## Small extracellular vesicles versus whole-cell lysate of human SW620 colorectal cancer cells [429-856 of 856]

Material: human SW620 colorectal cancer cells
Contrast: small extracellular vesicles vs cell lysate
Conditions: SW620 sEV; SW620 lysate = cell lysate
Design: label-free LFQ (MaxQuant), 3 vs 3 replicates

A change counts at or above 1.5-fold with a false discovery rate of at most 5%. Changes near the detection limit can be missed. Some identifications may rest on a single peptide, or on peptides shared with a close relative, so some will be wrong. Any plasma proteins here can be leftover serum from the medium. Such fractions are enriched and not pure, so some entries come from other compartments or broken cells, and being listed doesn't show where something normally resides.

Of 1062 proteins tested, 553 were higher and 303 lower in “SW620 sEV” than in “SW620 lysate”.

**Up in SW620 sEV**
symbol,protein name,factor,same direction in
CDC42,Cell division control protein 42 homolog,6.1x,3/3
WDR1,WD repeat-containing protein 1,5.8x,3/3
DSTN,Destrin,5.7x,3/3
S100A13,Protein S100-A13,5.6x,3/3
RHOA,Transforming protein RhoA,5.5x,3/3
ARHGAP18,Rho GTPase-activating protein 18,5.4x,3/3
SNX9,Sorting nexin-9,5.3x,3/3
EPS8L3,Epidermal growth factor receptor kinase substrate 8-like protein 3,5.2x,3/3
RAB6A,Ras-related protein Rab-6A,5.2x,3/3
SEPTIN2,Septin-2,5.2x,3/3
ANXA2,Annexin A2,5.1x,3/3
TWF2,Twinfilin-2,5x,3/3
RACGAP1,Rac GTPase-activating protein 1,5x,2/2
ACAT2,"Acetyl-CoA acetyltransferase, cytosolic",5x,3/3
PDCD6IP,Programmed cell death 6-interacting protein,5x,3/3
CNN3,Calponin-3,4.9x,3/3
GMFB,Glia maturation factor beta,4.9x,3/3
CAPZA1,F-actin-capping protein subunit alpha-1,4.8x,3/3
MYOF,Myoferlin,4.7x,3/3
LMO7,LIM domain only protein 7,4.6x,3/3
LCP1,Plastin-2,4.6x,3/3
RAB11B,Ras-related protein Rab-11B,4.6x,3/3
CYRIB,CYFIP-related Rac1 interactor B,4.5x,3/3
ZC3HAV1,Zinc finger CCCH-type antiviral protein 1,4.3x,3/3
MYL6,Myosin light polypeptide 6,4.3x,3/3
TJP2,Tight junction protein 2,4.3x,3/3
SLC16A1,Monocarboxylate transporter 1,4.2x,3/3
CORO1B,Coronin-1B,4.2x,3/3
SH3BGRL3,SH3 domain-binding glutamic acid-rich-like protein 3,4.2x,3/3
NAPG,Gamma-soluble NSF attachment protein,4.2x,3/3
CFL1,Cofilin-1,4.2x,3/3
GCHFR,GTP cyclohydrolase 1 feedback regulatory protein,4.1x,2/2
FLNB,Filamin-B,4.1x,3/3
FIBP,Acidic fibroblast growth factor intracellular-binding protein,4.1x,3/3
CAPZB,"Capping protein (Actin filament) muscle Z-line, beta, isoform CRA_a (F-actin-capping protein subunit beta)",4x,3/3
CAPZA2,F-actin-capping protein subunit alpha-2,4x,3/3
CAPG,Macrophage-capping protein,4x,3/3
RAB5A,Ras-related protein Rab-5A,3.9x,3/3
RAB5C,Ras-related protein Rab-5C,3.8x,3/3
LIMS4,LIM and senescent cell antigen-like-containing domain protein,3.7x,3/3
ARF1,ADP-ribosylation factor 1,3.6x,3/3
ILK,Scaffold protein ILK,3.5x,3/3
YWHAG,14-3-3 protein gamma,3.5x,3/3
CTNNB1,Catenin beta-1,3.5x,3/3
GRB2,Growth factor receptor-bound protein 2,3.5x,3/3
S100A4,Protein S100-A4,3.5x,3/3
TMOD3,Tropomodulin-3,3.4x,3/3
YKT6,Synaptobrevin homolog YKT6,3.4x,3/3
LGALS3BP,Galectin-3-binding protein,3.4x,3/3
MYH10,Myosin-10,3.4x,3/3
IDH1,Isocitrate dehydrogenase [NADP] cytoplasmic,3.4x,3/3
MOB1A,MOB kinase activator 1A,3.3x,3/3
SEPTIN7,Septin-7,3.3x,3/3
PLS3,Plastin-3,3.3x,3/3
GDI2,Rab GDP dissociation inhibitor beta,3.3x,3/3
MYL1,"Myosin light chain 1/3, skeletal muscle isoform",3.2x,3/3
RAB8A,Ras-related protein Rab-8A,3.2x,3/3
S100A11,Protein S100-A11,3.2x,3/3
FLOT2,"Flotillin-2 (HCG1998851, isoform CRA_h)",3.2x,3/3
CTTN,Src substrate cortactin,3.1x,3/3
SFN,14-3-3 protein sigma,3x,3/3
PALD1,Paladin,3x,3/3
PTP4A2,Protein tyrosine phosphatase type IVA 2,3x,3/3
ALDOC,Fructose-bisphosphate aldolase C,3x,3/3
VPS25,Vacuolar protein-sorting-associated protein 25,2.9x,3/3
CPNE3,Copine-3,2.9x,3/3
RAB10,Ras-related protein Rab-10,2.9x,3/3
MAP2K1,Dual specificity mitogen-activated protein kinase kinase 1,2.8x,3/3
TPM4,Tropomyosin alpha-4 chain,2.8x,3/3
PGK1,Phosphoglycerate kinase 1,2.8x,3/3
S100A6,Protein S100 (S100 calcium-binding protein),2.8x,3/3
YWHAZ,14-3-3 protein zeta/delta,2.8x,3/3
EXOC2,Exocyst complex component 2,2.7x,3/3
VPS4A,Vacuolar protein sorting-associated protein 4A,2.7x,3/3
SEPTIN11,"Septin 11, isoform CRA_b (Septin-11)",2.7x,3/3
YWHAH,14-3-3 protein eta,2.7x,3/3
ARF4,ADP-ribosylation factor 4,2.7x,3/3
MIF,Macrophage migration inhibitory factor,2.7x,3/3
TLN1,Talin-1,2.6x,3/3
AP2A2,AP-2 complex subunit alpha-2,2.6x,3/3
VTA1,Vacuolar protein sorting-associated protein VTA1 homolog,2.5x,3/3
PIR,Pirin,2.5x,3/3
TFRC,Transferrin receptor protein 1,2.5x,3/3
PPP1CA,Serine/threonine-protein phosphatase PP1-alpha catalytic subunit,2.5x,3/3
PDCD6,Programmed cell death protein 6,2.5x,3/3
EFHD2,EF-hand domain-containing protein D2,2.5x,3/3
ANXA4,Annexin A4,2.4x,3/3
FSCN1,Fascin,2.4x,3/3
CNN2,Calponin,2.4x,3/3
RAB7A,Ras-related protein Rab-7a,2.4x,3/3
TAGLN2,Transgelin-2,2.4x,3/3
CAB39L,Calcium-binding protein 39-like,2.4x,3/3
CRKL,Crk-like protein,2.3x,3/3
CRK,Adapter molecule crk,2.3x,3/3
PDLIM5,PDZ and LIM domain protein 5,2.3x,3/3
NAPA,Alpha-soluble NSF attachment protein,2.2x,3/3
PHPT1,14 kDa phosphohistidine phosphatase,2.2x,3/3
CHMP1A,Charged multivesicular body protein 1a,2.2x,3/3
NF1,Neurofibromin,2.2x,3/3
MACC1,Metastasis-associated in colon cancer protein 1,2.1x,3/3
SEPTIN9,Septin-9,2.1x,3/3
PPP2R5C,Serine/threonine-protein phosphatase 2A 56 kDa regulatory subunit gamma isoform,2.1x,2/2
YWHAE,14-3-3 protein epsilon,2.1x,3/3
STK4,Serine/threonine-protein kinase 4,2x,3/3
YWHAB,14-3-3 protein beta/alpha,2x,3/3
STX7,Syntaxin-7,2x,2/2
RAB21,Ras-related protein Rab-21,2x,3/3
LGALS3,Galectin-3,2x,3/3
ACTR1A,Alpha-centractin,2x,3/3
LAMP1,Lysosome-associated membrane glycoprotein 1,2x,3/3
SOD1,Superoxide dismutase [Cu-Zn],2x,3/3
ROCK2,Rho-associated protein kinase 2,1.9x,3/3
CD46,Membrane cofactor protein,1.9x,3/3
DBN1,Drebrin,1.9x,3/3
UBE2V2,Ubiquitin-conjugating enzyme E2 variant 2,1.9x,3/3
RAB14,Ras-related protein Rab-14,1.9x,3/3
PITPNB,Phosphatidylinositol transfer protein beta isoform,1.9x,3/3
AHNAK,Neuroblast differentiation-associated protein AHNAK,1.9x,3/3
RHEB,GTP-binding protein Rheb,1.9x,3/3
GRK2,Beta-adrenergic receptor kinase 1,1.9x,3/3
COTL1,Coactosin-like protein,1.8x,3/3
RAB1A,Ras-related protein Rab-1A,1.8x,3/3
ARL3,ADP-ribosylation factor-like protein 3,1.8x,3/3
ALDOA,Fructose-bisphosphate aldolase A,1.8x,3/3
VCL,Vinculin,1.8x,3/3
C11orf54,Ester hydrolase C11orf54,1.8x,3/3
PRDX5,"Peroxiredoxin-5, mitochondrial",1.8x,3/3
YWHAQ,14-3-3 protein theta,1.8x,3/3
MYL12A,"Myosin regulatory light chain 12A (Myosin regulatory light chain MRCL3, isoform CRA_b)",1.8x,3/3
PPP1CB,Serine/threonine-protein phosphatase PP1-beta catalytic subunit,1.7x,3/3
ANXA5,Annexin A5,1.7x,3/3
GOT1,"Aspartate aminotransferase, cytoplasmic",1.7x,3/3
TNS3,Tensin-3,1.7x,3/3
ENO1,Alpha-enolase,1.7x,3/3
SCRN1,Secernin-1,1.7x,3/3
TPM3,Tropomyosin alpha-3 chain,1.7x,3/3
MAP2K2,Dual specificity mitogen-activated protein kinase kinase 2,1.7x,2/2
GBE1,"1,4-alpha-glucan-branching enzyme",1.6x,3/3
ABHD14B,Putative protein-lysine deacylase ABHD14B,1.6x,3/3
RAB2A,Ras-related protein Rab-2A,1.6x,3/3
LYPLA2,Acyl-protein thioesterase 2,1.6x,3/3
ANXA7,Annexin A7,1.6x,3/3
PCMT1,Protein-L-isoaspartate O-methyltransferase (EC 2.1.1.77),1.6x,3/3
PFN1,Profilin-1,1.6x,3/3
CKB,Creatine kinase B-type,1.5x,3/3
SERPINB6,"Serpin B6 (Serpin peptidase inhibitor, clade B (Ovalbumin), member 6, isoform CRA_d)",1.5x,3/3
UBE2V1,Ubiquitin-conjugating enzyme E2 variant 1,1.5x,3/3
LGALS1,Galectin-1,1.5x,3/3

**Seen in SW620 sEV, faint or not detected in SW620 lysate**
symbol,name,replicates detected
SYPL1,Synaptophysin-like protein 1,3/3
LAT2,Linker for activation of T-cells family member 2,3/3
IGF1R,Tyrosine-protein kinase receptor (EC 2.7.10.1),3/3
LLGL1,Lethal(2) giant larvae protein homolog 1,3/3
TSPAN14,Tetraspanin-14,3/3
FGD5,"FYVE, RhoGEF and PH domain-containing protein 5",3/3
CDH13,Cadherin-13,3/3
CCDC50,Coiled-coil domain-containing protein 50,3/3
CSNK1G3,Casein kinase I isoform gamma-3,3/3
EEPD1,Endonuclease/exonuclease/phosphatase family domain-containing protein 1,3/3
SLC44A2,Choline transporter-like protein 2,3/3
CUL5,Cullin-5,3/3
GDI1,Rab GDP dissociation inhibitor alpha,3/3
LRRC1,Leucine-rich repeat-containing protein 1,3/3
EXOC8,Exocyst complex component 8,3/3
FXYD6,FXYD domain-containing ion transport regulator 6,3/3
CORO7,Coronin-7,3/3
SHKBP1,"SH3KBP1 binding protein 1, isoform CRA_c (SH3KBP1-binding protein 1)",3/3
PRAG1,Inactive tyrosine-protein kinase PRAG1,3/3
MTMR1,Myotubularin-related protein 1,3/3
TPM2,Tropomyosin beta chain,3/3
TRIM29,Tripartite motif-containing protein 29,3/3
SLC12A4,Solute carrier family 12 member 4,3/3
ATP2B1,Plasma membrane calcium-transporting ATPase 1,3/3
DNM1,Dynamin-1,3/3
RHBDF2,Inactive rhomboid protein 2,3/3
NHSL1,NHS-like protein 1,3/3
TNFRSF18,Tumor necrosis factor receptor superfamily member 18,3/3
ACTR3B,Actin-related protein 3B,3/3
ABCC1,Multidrug resistance-associated protein 1,3/3
COBL,Protein cordon-bleu,3/3
SLC39A14,Zinc transporter ZIP14,3/3
ITCH,E3 ubiquitin-protein ligase Itchy homolog,3/3
SRC,Proto-oncogene tyrosine-protein kinase Src,3/3
GPRC5C,G-protein-coupled receptor family C group 5 member C,3/3
PAK4,Serine/threonine-protein kinase PAK 4,3/3
DEPDC7,DEP domain-containing protein 7,3/3
CDC42BPA,Serine/threonine-protein kinase MRCK alpha,3/3
ADAM17,Disintegrin and metalloproteinase domain-containing protein 17,3/3
PPP1CC,Serine/threonine-protein phosphatase (EC 3.1.3.16),3/3
CTDSP1,Carboxy-terminal domain RNA polymerase II polypeptide A small phosphatase 1,3/3
PTPRE,Receptor-type tyrosine-protein phosphatase epsilon,3/3
ERBB3,Receptor tyrosine-protein kinase erbB-3,3/3
EFNB1,Ephrin-B1,3/3
ABR,Active breakpoint cluster region-related protein,3/3
RSPRY1,RING finger and SPRY domain-containing protein 1,3/3
PVR,Poliovirus receptor,3/3
MAPKAP1,Target of rapamycin complex 2 subunit MAPKAP1,3/3
GNAI1,Guanine nucleotide-binding protein G(i) subunit alpha-1,3/3
PRKCA,Protein kinase C alpha type,3/3
ACSS2,"Acetyl-coenzyme A synthetase, cytoplasmic",3/3
LRCH1,Leucine-rich repeat and calponin homology domain-containing protein 1,3/3
PPFIA1,Liprin-alpha-1,3/3
MEAK7,MTOR-associated protein MEAK7,3/3
PPP1R18,Phostensin,3/3
ELMO2,"Engulfment and cell motility protein 2 (HCG1811050, isoform CRA_b)",3/3
DCUN1D3,DCN1-like protein 3,3/3
RASA2,Ras GTPase-activating protein 2,3/3
CD55,Complement decay-accelerating factor,3/3
EXOC5,Exocyst complex component 5,3/3
PFN2,Profilin,3/3
ABCC4,ATP-binding cassette sub-family C member 4,3/3
SLC26A6,"Solute carrier family 26 member 6 (Solute carrier family 26, member 6, isoform CRA_i)",3/3
SVIL,Supervillin,3/3
RAB23,Ras-related protein Rab-23,3/3
MISP3,Uncharacterized protein MISP3,3/3
NECTIN2,Nectin-2,3/3
NOTCH1,Neurogenic locus notch homolog protein 1,3/3
PLAU,Urokinase-type plasminogen activator,3/3
AP2S1,AP-2 complex subunit sigma,3/3
SLC7A6,Y+L amino acid transporter 2,3/3
ARVCF,Armadillo repeat protein deleted in velo-cardio-facial syndrome,3/3
RAB13,Ras-related protein Rab-13,3/3
CHMP6,Charged multivesicular body protein 6,3/3
NKD1,Protein naked cuticle homolog 1,3/3
FNBP1L,Formin-binding protein 1-like,3/3
CD4,T-cell surface glycoprotein CD4,3/3
TMC6,Transmembrane channel-like protein 6,3/3
IQGAP3,Ras GTPase-activating-like protein IQGAP3,3/3
ARHGEF16,Rho guanine nucleotide exchange factor 16,3/3
GPC1,Glypican-1,3/3
FERMT2,Fermitin family homolog 2,3/3
PKP4,Plakophilin-4,3/3
SNTB2,Beta-2-syntrophin,3/3
LPP,Lipoma-preferred partner,3/3
EPHA4,Ephrin type-A receptor 4,3/3
EXOC3,Exocyst complex component 3,3/3
LNPEP,Leucyl-cystinyl aminopeptidase,3/3
GNG10,Guanine nucleotide-binding protein G(I)/G(S)/G(O) subunit gamma-10,3/3
FARP2,"FERM, ARHGEF and pleckstrin domain-containing protein 2",3/3
JAG1,Protein jagged-1,3/3
TYK2,Tyrosine-protein kinase (EC 2.7.10.2),3/3
CARMIL1,F-actin-uncapping protein LRRC16A,3/3
MID1,E3 ubiquitin-protein ligase Midline-1,3/3
FGD4,"FYVE, RhoGEF and PH domain-containing protein 4",3/3
LMCD1,LIM and cysteine-rich domains protein 1,3/3
KIAA1671,Uncharacterized protein KIAA1671,3/3
MAP4K4,Mitogen-activated protein kinase kinase kinase kinase 4,3/3
SMPDL3B,Acid sphingomyelinase-like phosphodiesterase 3b,3/3
PRNP,Major prion protein,3/3
ULBP3,UL16-binding protein 3,3/3
TRIO,Triple functional domain protein,3/3
FRMD8,FERM domain-containing protein 8,3/3
AKAP12,A-kinase anchor protein 12,3/3
SLC43A3,Solute carrier family 43 member 3,3/3
CHMP3,Charged multivesicular body protein 3,3/3
ASAP1,"Arf-GAP with SH3 domain, ANK repeat and PH domain-containing protein 1",3/3
EXOC6,Exocyst complex component,3/3
CDK16,Cyclin-dependent kinase 16,3/3
EHBP1L1,EH domain-binding protein 1-like protein 1,3/3
CNNM4,Metal transporter CNNM4,3/3
ISG15,Ubiquitin-like protein ISG15,3/3
MARK3,MAP/microtubule affinity-regulating kinase 3,3/3
ICAM1,Intercellular adhesion molecule 1,3/3
ITGA3,Integrin alpha-3,3/3
TGFBR2,TGF-beta receptor type-2,3/3
PHACTR4,Phosphatase and actin regulator 4,3/3
MON2,Protein MON2 homolog,3/3
CD99,CD99 antigen,3/3
KIF14,Kinesin-like protein KIF14,3/3

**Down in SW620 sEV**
gene,protein,factor,same direction in
EIF4B,Eukaryotic translation initiation factor 4B,6.3x,2/2
EIF3M,Eukaryotic translation initiation factor 3 subunit M,6.2x,2/2
PSMD13,26S proteasome non-ATPase regulatory subunit 13,6.1x,3/3
USP14,Ubiquitin carboxyl-terminal hydrolase 14,6x,3/3
CDK6,Cyclin-dependent kinase 6,6x,2/2
PSMC4,26S proteasome regulatory subunit 6B,6x,2/2
EIF2S3,Eukaryotic translation initiation factor 2 subunit 3,5.9x,3/3
PSMB6,Proteasome subunit beta type-6,5.9x,2/2
RARS1,"Arginine--tRNA ligase, cytoplasmic",5.6x,3/3
EIF3E,Eukaryotic translation initiation factor 3 subunit E,5.5x,2/2
HUWE1,E3 ubiquitin-protein ligase HUWE1,5.5x,3/3
STRAP,Serine-threonine kinase receptor-associated protein,5.5x,3/3
EEF1G,Elongation factor 1-gamma,5.3x,3/3
CHORDC1,Cysteine and histidine-rich domain-containing protein 1,5.2x,3/3
RAD23B,UV excision repair protein RAD23 homolog B,4.8x,3/3
TMED10,Transmembrane emp24 domain-containing protein 10,4.8x,3/3
DARS1,"Aspartate--tRNA ligase, cytoplasmic",4.6x,3/3
PSMA6,Proteasome subunit alpha type (EC 3.4.25.1),4.5x,3/3
IARS1,"Isoleucine--tRNA ligase, cytoplasmic",4.5x,3/3
COPA,Coatomer subunit alpha,4.5x,3/3
HSPH1,Heat shock protein 105 kDa,4.4x,3/3
RRM1,Ribonucleoside-diphosphate reductase large subunit,4.4x,3/3
TRMT112,Multifunctional methyltransferase subunit TRM112-like protein,4.3x,3/3
USO1,General vesicular transport factor p115,4.1x,2/2
PSMA7,Proteasome subunit alpha type-7,4x,3/3
PSMD1,26S proteasome non-ATPase regulatory subunit 1,4x,3/3
PSMA3,Proteasome subunit alpha type-3,4x,2/2
IMPDH2,Inosine-5'-monophosphate dehydrogenase 2,4x,3/3
PSMD6,26S proteasome non-ATPase regulatory subunit 6,3.9x,3/3
COPE,Coatomer subunit epsilon,3.9x,2/2
TKT,Transketolase,3.9x,3/3
CCT2,T-complex protein 1 subunit beta,3.9x,3/3
DSP,Desmoplakin,3.9x,3/3
ABCE1,ATP-binding cassette sub-family E member 1,3.9x,3/3
EIF4A1,Eukaryotic initiation factor 4A-I,3.8x,3/3
CSE1L,Exportin-2,3.8x,3/3
CCT7,T-complex protein 1 subunit eta,3.8x,3/3
FKBP4,Peptidyl-prolyl cis-trans isomerase FKBP4,3.8x,3/3
ADSL,Adenylosuccinate lyase (ASL) (EC 4.3.2.2) (Adenylosuccinase),3.8x,3/3
TUBA1C,Tubulin alpha chain,3.7x,3/3
CBFB,Core-binding factor subunit beta,3.7x,2/2
PSMA2,Proteasome subunit alpha type-2,3.7x,3/3
PCBP1,Poly(rC)-binding protein 1,3.7x,3/3
CDV3,Protein CDV3 homolog,3.7x,2/2
RAN,GTP-binding nuclear protein Ran,3.7x,3/3
STIP1,Stress-induced-phosphoprotein 1,3.7x,3/3
PSMG1,Proteasome assembly chaperone 1,3.6x,2/2
HSP90AB1,Heat shock protein HSP 90-beta,3.5x,3/3
CCT8,T-complex protein 1 subunit theta,3.5x,3/3
CCT3,T-complex protein 1 subunit gamma,3.5x,3/3
PSMD2,26S proteasome non-ATPase regulatory subunit 2,3.5x,3/3
PSMA5,Proteasome subunit alpha type-5,3.4x,2/2
TBCA,Tubulin-specific chaperone A,3.4x,3/3
CCT6A,T-complex protein 1 subunit zeta,3.4x,3/3
TNPO1,Transportin-1,3.4x,3/3
CACYBP,Calcyclin-binding protein,3.4x,3/3
RUVBL1,RuvB-like 1,3.4x,3/3
MAPRE1,Microtubule-associated protein RP/EB family member 1,3.4x,3/3
CTPS1,CTP synthase 1,3.4x,2/2
TCP1,T-complex protein 1 subunit alpha,3.4x,3/3
SUGT1,Protein SGT1 homolog,3.4x,3/3
PLEC,Plectin,3.3x,3/3
ABCF2,ATP-binding cassette sub-family F member 2,3.3x,2/2
GSPT1,Eukaryotic peptide chain release factor GTP-binding subunit ERF3A,3.3x,3/3
RUVBL2,RuvB-like 2,3.3x,3/3
EDF1,Endothelial differentiation-related factor 1,3.2x,3/3
PRPS2,Ribose-phosphate pyrophosphokinase 2,3.2x,3/3
PPIH,Peptidyl-prolyl cis-trans isomerase (PPIase) (EC 5.2.1.8),3.2x,2/2
IPO5,Importin-5,3.1x,3/3
HSP90AA1,Heat shock protein HSP 90-alpha,3.1x,3/3
PTGES3,Prostaglandin E synthase 3,3.1x,3/3
NARS1,"Asparagine--tRNA ligase, cytoplasmic",3.1x,3/3
AASDHPPT,L-aminoadipate-semialdehyde dehydrogenase-phosphopantetheinyl transferase,3x,3/3
TUBA4A,Tubulin alpha-4A chain,3x,3/3
HSPB1,Heat shock protein beta-1,2.9x,3/3
CCT5,T-complex protein 1 subunit epsilon,2.9x,3/3
SND1,Staphylococcal nuclease domain-containing protein 1,2.9x,3/3
TUBA1B,Tubulin alpha-1B chain,2.9x,3/3
STMN1,Stathmin,2.8x,3/3
YARS1,"Tyrosine--tRNA ligase, cytoplasmic",2.8x,3/3
CCT4,T-complex protein 1 subunit delta,2.8x,3/3
COPZ1,Coatomer subunit zeta-1,2.8x,2/2
PRMT5,Protein arginine N-methyltransferase 5,2.8x,3/3
EIF5A,Eukaryotic translation initiation factor 5A-1,2.7x,3/3
USP5,Ubiquitin carboxyl-terminal hydrolase 5,2.7x,3/3
FAU,40S ribosomal protein S30,2.6x,2/2
DDX19A,ATP-dependent RNA helicase DDX19A,2.6x,3/3
DIS3,Exosome complex exonuclease RRP44,2.6x,2/2
RANBP1,Ran-specific GTPase-activating protein,2.6x,3/3
CAD,CAD protein,2.6x,3/3
VCP,Transitional endoplasmic reticulum ATPase,2.5x,3/3
PSMD5,26S proteasome non-ATPase regulatory subunit 5,2.5x,3/3
CSNK2A2,Casein kinase II subunit alpha',2.5x,2/2
NUDC,Nuclear migration protein nudC,2.5x,3/3
UBE2M,NEDD8-conjugating enzyme Ubc12,2.5x,2/2
CLNS1A,Methylosome subunit pICln,2.5x,3/3
EIF4H,Eukaryotic translation initiation factor 4H,2.4x,3/3
EIF4A2,Eukaryotic initiation factor 4A-II,2.4x,2/2
EIF4G2,"Eukaryotic translation initiation factor 4 gamma 2 (Eukaryotic translation initiation factor 4 gamma, 2, isoform CRA_b)",2.4x,2/2
IDE,Insulin-degrading enzyme,2.3x,2/2
ATIC,Bifunctional purine biosynthesis protein ATIC,2.3x,3/3
OSBP,Oxysterol-binding protein 1,2.3x,3/3
XPO1,Exportin-1,2.3x,3/3
HSP90AB2P,Putative heat shock protein HSP 90-beta 2,2.3x,3/3
DDX3X,ATP-dependent RNA helicase DDX3X,2.3x,3/3
UGP2,UTP--glucose-1-phosphate uridylyltransferase,2.3x,3/3
DPYSL3,Dihydropyrimidinase-related protein 3,2.2x,3/3
ATP6V1B2,"V-type proton ATPase subunit B, brain isoform",2.2x,3/3
IPO4,Importin-4,2.2x,2/2
PICALM,Phosphatidylinositol-binding clathrin assembly protein,2.2x,3/3
MYG1,MYG1 exonuclease,2.1x,3/3
KPNB1,Importin subunit beta-1,2.1x,3/3
PLK1,Serine/threonine-protein kinase PLK1,2.1x,3/3
UBA1,Ubiquitin-like modifier-activating enzyme 1,2.1x,3/3
ADK,Adenosine kinase,2.1x,3/3
LSM3,U6 snRNA-associated Sm-like protein LSm3,2.1x,2/2
HSPA4,Heat shock 70 kDa protein 4,2x,3/3
TARS1,"Threonine--tRNA ligase 1, cytoplasmic",2x,3/3
TUBB8,Tubulin beta-8 chain,2x,3/3
ANXA1,Annexin A1,2x,2/2
NAMPT,Nicotinamide phosphoribosyltransferase,2x,3/3
ACOT7,Cytosolic acyl coenzyme A thioester hydrolase,1.9x,2/2
EEF1A1,Elongation factor 1-alpha 1,1.9x,3/3
TUBB,Tubulin beta chain,1.9x,3/3
CNOT9,CCR4-NOT transcription complex subunit 9,1.9x,3/3
TUBB4B,Tubulin beta-4B chain,1.9x,3/3
IPO7,Importin-7,1.9x,3/3
APEH,Acylamino-acid-releasing enzyme,1.9x,3/3
TAOK2,Serine/threonine-protein kinase TAO2,1.8x,2/2
PRDX1,Peroxiredoxin-1,1.8x,3/3
SMS,Spermine synthase,1.8x,3/3
LTA4H,Leukotriene A-4 hydrolase,1.8x,3/3
AIP,AH receptor-interacting protein,1.8x,3/3
SYK,Tyrosine-protein kinase SYK,1.8x,3/3
CLTC,Clathrin heavy chain 1,1.7x,3/3
ATXN10,Ataxin-10,1.7x,3/3
CNOT1,CCR4-NOT transcription complex subunit 1,1.7x,2/2
GART,Trifunctional purine biosynthetic protein adenosine-3,1.7x,3/3
HSPA8,Heat shock cognate 71 kDa protein,1.7x,3/3
EEF2,Elongation factor 2,1.7x,3/3
PSMD7,26S proteasome non-ATPase regulatory subunit 7,1.7x,2/2
DCXR,L-xylulose reductase,1.7x,3/3
MTHFD1,"C-1-tetrahydrofolate synthase, cytoplasmic",1.7x,3/3
NAP1L1,Nucleosome assembly protein 1-like 1,1.7x,3/3
SNX3,Sorting nexin-3,1.7x,2/2
DPP3,Dipeptidyl peptidase 3 (EC 3.4.14.4) (Dipeptidyl aminopeptidase III) (Dipeptidyl peptidase III),1.6x,3/3
DCTPP1,dCTP pyrophosphatase 1,1.6x,2/2
ALDH7A1,Alpha-aminoadipic semialdehyde dehydrogenase,1.6x,3/3
UGDH,UDP-glucose 6-dehydrogenase,1.6x,3/3
ATP6V1A,V-type proton ATPase catalytic subunit A,1.6x,3/3
LDHB,L-lactate dehydrogenase B chain,1.6x,3/3
G6PD,Glucose-6-phosphate 1-dehydrogenase,1.6x,3/3
PSME2,Proteasome activator complex subunit 2,1.6x,3/3
AHCY,Adenosylhomocysteinase,1.6x,3/3
DNAJB1,DnaJ homolog subfamily B member 1,1.6x,3/3
PSME1,Proteasome activator complex subunit 1,1.6x,3/3
SSR4,Translocon-associated protein subunit delta,1.5x,2/2
AHSA1,Activator of 90 kDa heat shock protein ATPase homolog 1,1.5x,3/3
SKP1,S-phase kinase-associated protein 1,1.5x,3/3
PPA1,Inorganic pyrophosphatase,1.5x,3/3